# Proteins co-purifying with FLAG-tagged Nup50 N-terminal fragment (aa 1-120) from human HEK293T cells

Nup50 is a mobile nucleoporin on the nuclear side of the pore that helps importin alpha/beta-mediated nuclear import. Its N-terminal region binds importin alpha and the Ran guanine-nucleotide exchange factor RCC1. Here a FLAG-tagged fragment covering residues 1-120 was transiently expressed in HEK293T cells and purified on anti-FLAG beads, and co-purifying proteins were compared with pull-downs from cells carrying the empty vector.

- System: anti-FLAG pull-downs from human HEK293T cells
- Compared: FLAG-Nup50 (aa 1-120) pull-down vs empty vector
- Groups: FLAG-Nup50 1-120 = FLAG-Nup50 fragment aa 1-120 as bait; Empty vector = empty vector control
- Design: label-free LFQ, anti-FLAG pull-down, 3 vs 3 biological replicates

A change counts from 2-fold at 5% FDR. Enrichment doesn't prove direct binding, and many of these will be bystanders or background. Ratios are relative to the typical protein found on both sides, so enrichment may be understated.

Of 919 proteins compared, 103 were enriched.

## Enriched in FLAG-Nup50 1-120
- E3 SUMO-protein ligase RanBP2 (RANBP2) | 2000x
- Nuclear cap-binding protein subunit 2 (NCBP2) | 1900x
- Nuclear pore complex protein Nup50 (NUP50) | 1300x
- Importin subunit beta-1 (KPNB1) | 1100x
- Importin subunit alpha-1 (KPNA2) | 1000x
- Regulator of chromosome condensation (RCC1) | 640x
- Nuclear pore complex protein Nup155 (NUP155) | 590x
- Nuclear cap-binding protein subunit 1 (NCBP1) | 470x
- Ran GTPase-activating protein 1 (RANGAP1) | 430x
- mRNA export factor RAE1 (RAE1) | 380x
- Serrate RNA effector molecule homolog (SRRT) | 140x
- DNA-directed RNA polymerase III subunit RPC3 (POLR3C) | 100x
- GTP-binding nuclear protein Ran (RAN) | 37x
- SWI/SNF-related matrix-associated actin-dependent regulator of chromatin subfamily E member 1 (SMARCE1) | 33x
- Nucleolar and coiled-body phosphoprotein 1 (NOLC1) | 9.6x
- SWI/SNF-related matrix-associated actin-dependent regulator of chromatin subfamily A member 4 (SMARCA4) | 9.1x
- Actin-like protein 6A (ACTL6A) | 8.6x
- SWI/SNF complex subunit SMARCC1 (SMARCC1) | 8.1x
- TP53-binding protein 1 (TP53BP1) | 7.9x
- Protein dpy-30 homolog (DPY30) | 7.1x
- Methyl-CpG-binding domain protein 3 (MBD3) | 5.6x
- Metastasis-associated protein MTA2 (MTA2) | 4.8x
- Metastasis-associated protein MTA1 (MTA1) | 4.7x
- Histone deacetylase 2 (HDAC2) | 4.7x
- Histone-binding protein RBBP7 (RBBP7) | 4.7x
- Mortality factor 4-like protein 2 (MORF4L2) | 4.5x
- Metastasis-associated protein MTA3 (MTA3) | 4.5x
- Serine/threonine-protein phosphatase PP1-alpha catalytic subunit (PPP1CA) | 4.4x
- Transcriptional repressor p66-beta (GATAD2B) | 4.4x
- Chromodomain-helicase-DNA-binding protein 4 (CHD4) | 4.2x
- Endoplasmic reticulum chaperone BiP (HSPA5) | 4x
- Serine/threonine-protein phosphatase PP1-gamma catalytic subunit (PPP1CC) | 4x
- DNA-directed RNA polymerase I subunit RPA34 (POLR1G) | 4x
- Heat shock protein 105 kDa (HSPH1) | 3.8x
- RuvB-like 1 (RUVBL1) | 3.8x
- Serine/threonine-protein phosphatase PP1-beta catalytic subunit (PPP1CB) | 3.8x
- RuvB-like 2 (RUVBL2) | 3.7x
- Histone-binding protein RBBP4 (RBBP4) | 3.4x
- Histone deacetylase 1 (HDAC1) | 3.2x
- Transcriptional repressor p66-alpha (GATAD2A) | 3.2x
- Cyclin-T1 (CCNT1) | 2.7x
- Stress-70 protein, mitochondrial (HSPA9) | 2.3x
- Heterogeneous nuclear ribonucleoprotein U-like protein 2 (HNRNPUL2) | 2.2x
- Proteasome activator complex subunit 3 (PSME3) | 2.1x
- Heterogeneous nuclear ribonucleoprotein R (HNRNPR) | 2.1x
- Probable ATP-dependent RNA helicase DHX35 (DHX35) | 2x

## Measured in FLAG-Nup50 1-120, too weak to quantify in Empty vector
- Importin subunit alpha-7 (KPNA6) | 3/3 replicates
- Importin subunit alpha-3 (KPNA4) | 3/3 replicates
- Phosphorylated adapter RNA export protein (PHAX) | 3/3 replicates
- Importin subunit alpha-4 (KPNA3) | 3/3 replicates
- Importin subunit alpha-6 (KPNA5) | 3/3 replicates
- Small ubiquitin-related modifier 1 (SUMO1) | 3/3 replicates
- Nuclear pore glycoprotein p62 (NUP62) | 3/3 replicates
- Nuclear pore complex protein Nup205 (NUP205) | 3/3 replicates
- Nuclear envelope pore membrane protein POM 121C (POM121C) | 3/3 replicates
- Nuclear pore complex protein Nup107 (NUP107) | 3/3 replicates
- Nuclear pore complex protein Nup98-Nup96 (NUP98) | 3/3 replicates
- Nucleoporin NUP35 (NUP35) | 3/3 replicates
- Nucleoporin Nup43 (NUP43) | 3/3 replicates
- Acidic leucine-rich nuclear phosphoprotein 32 family member A (ANP32A) | 3/3 replicates
- Nuclear pore complex protein Nup160 (NUP160) | 3/3 replicates
- Nuclear pore complex protein Nup85 (NUP85) | 3/3 replicates
- Tyrosyl-DNA phosphodiesterase 1 (TDP1) | 3/3 replicates
- Nucleoporin NUP42 (NUP42) | 3/3 replicates
- mRNA export factor GLE1 (GLE1) | 3/3 replicates
- mRNA-capping enzyme (RNGTT) | 3/3 replicates
- Nuclear envelope pore membrane protein POM 121 (POM121) | 3/3 replicates
- Nucleoporin Nup37 (NUP37) | 3/3 replicates
- Aladin (AAAS) | 3/3 replicates
- Nucleoporin NDC1 (NDC1) | 3/3 replicates
- Cell division cycle-associated protein 2 (CDCA2) | 3/3 replicates
- Acidic leucine-rich nuclear phosphoprotein 32 family member E (ANP32E) | 3/3 replicates
- Kinesin-like protein KIF18B (KIF18B) | 3/3 replicates
- Nucleoporin p58/p45 (NUP58) | 3/3 replicates
- Transmembrane protein 209 (TMEM209) | 3/3 replicates
- Importin-7 (IPO7) | 3/3 replicates
- Nucleoporin p54 (NUP54) | 3/3 replicates
- Nucleoporin NUP188 (NUP188) | 3/3 replicates
- Transcription elongation regulator 1 (TCERG1) | 3/3 replicates
- CGG triplet repeat-binding protein 1 (CGGBP1) | 3/3 replicates
- SUMO-conjugating enzyme UBC9 (UBE2I) | 3/3 replicates
- Ubiquitin carboxyl-terminal hydrolase 1 (USP1) | 3/3 replicates
- ATP-dependent RNA helicase DDX19B (DDX19B) | 3/3 replicates
- Sphingomyelin phosphodiesterase 4 (SMPD4) | 3/3 replicates
- Protein SEC13 homolog (SEC13) | 3/3 replicates
- Transmembrane protein 214 (TMEM214) | 3/3 replicates
- RANBP2-like and GRIP domain-containing protein 8 (RGPD8) | 3/3 replicates
- Biorientation of chromosomes in cell division protein 1-like 1 (BOD1L1) | 3/3 replicates
- Acidic leucine-rich nuclear phosphoprotein 32 family member B (ANP32B) | 3/3 replicates
- PHD finger protein 10 (PHF10) | 3/3 replicates
- Protein SSXT (SS18) | 3/3 replicates
- Nuclear cap-binding protein subunit 3 (NCBP3) | 3/3 replicates
- Protein polybromo-1 (PBRM1) | 3/3 replicates
- mRNA cap guanine-N(7) methyltransferase (RNMT) | 3/3 replicates
- Nuclear mitotic apparatus protein 1 (NUMA1) | 3/3 replicates
- Kelch-like protein 7 (KLHL7) | 3/3 replicates
- Set1/Ash2 histone methyltransferase complex subunit ASH2 (ASH2L) | 3/3 replicates
- Xaa-Arg dipeptidase (PM20D2) | 3/3 replicates
- Transportin-1 (TNPO1) | 3/3 replicates
- ATPase WRNIP1 (WRNIP1) | 3/3 replicates
- NTF2-related export protein 2 (NXT2) | 3/3 replicates
- Sentrin-specific protease 1 (SENP1) | 3/3 replicates
- SWI/SNF-related matrix-associated actin-dependent regulator of chromatin subfamily D member 1 (SMARCD1) | 3/3 replicates

Several importin alpha isoforms, importin beta-1, RCC1, Ran, RanGAP1 and RanBP2 are strongly enriched alongside many nucleoporins, which fits Nup50's roles at the nuclear pore and in the Ran system. The cap-binding complex (NCBP1, NCBP2), its export adaptor PHAX and SRRT also co-purify, along with more modestly enriched NuRD (MTA1-3, HDAC1/2, MBD3, RBBP7) and SWI/SNF subunits. The bait was an overexpressed fragment, and co-purification does not tell direct from indirect binding.